Vitis vinifera VIT_04s0023g03120 – Histone H3.3 [Q71H73]

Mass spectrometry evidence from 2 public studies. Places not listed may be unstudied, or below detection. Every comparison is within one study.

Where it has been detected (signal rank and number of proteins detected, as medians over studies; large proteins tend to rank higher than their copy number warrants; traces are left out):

  leaf petiole (Vitis vinifera with Grapevine red blotch virus): no. 420 of 4000 (1 study)
  leaf petiole: no. 520 of 3900 (1 study)
  young leaf: no. 750 of 2400 (1 study)
  young leaf (Vitis vinifera with Grapevine red blotch virus): no. 770 of 2400 (1 study)
  berry skin: no. 590 of 1000 (1 study)
  leaf (Vitis vinifera with Grapevine red blotch virus): no. 1200 of 3000 (1 study)
  leaf: no. 1300 of 2900 (1 study)